Putative L-cysteine desulfhydrase 1 (Os01g0290100) in Oryza sativa

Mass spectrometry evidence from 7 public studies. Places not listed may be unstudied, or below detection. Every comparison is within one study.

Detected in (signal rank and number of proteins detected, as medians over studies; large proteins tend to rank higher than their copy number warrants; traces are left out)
leaf (Oryza sativa with Magnaporthe oryzae): no. 860 of 2300 (1 study)
shoot: no. 1800 of 4300 (1 study)
leaf: no. 2200 of 6200 (5 studies, 810 to 4300)
shoot (Oryza sativa with Rhizoctonia solani): no. 2000 of 4300 (1 study)
seedling: no. 2600 of 4200 (1 study)
seed: no. 3300 of 6000 (1 study)

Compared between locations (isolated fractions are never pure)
Oryza sativa | seed vs leaf | 1.9x lower (n=3)